Serine hydroxymethyltransferase (LOC100305381) in Glycine max

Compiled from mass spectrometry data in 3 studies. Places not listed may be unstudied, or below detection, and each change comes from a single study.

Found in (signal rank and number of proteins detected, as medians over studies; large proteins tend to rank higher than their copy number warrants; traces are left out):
root  rank 570 of 5500 (1 study)
radicle  rank 780 of 3100 (1 study)
miso (microbial community with Glycine max)  rank 780 of 1200 (1 study)